# Glycine max I1MLU4, RRM domain-containing protein

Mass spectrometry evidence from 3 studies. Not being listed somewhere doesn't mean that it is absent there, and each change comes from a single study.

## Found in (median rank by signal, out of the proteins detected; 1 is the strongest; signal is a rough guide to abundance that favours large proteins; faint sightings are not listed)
  seed  no. 1100 of 3500 (1 study)
  leaf  no. 1100 of 1800 (1 study)
  alternative protein food  no. 1700 of 4300 (1 study)

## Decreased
  low phosphate vs high phosphate, in first trifoliate leaves of soybean (Williams 82) seedlings grown hydroponically: quantified only in High phosphate (n=3)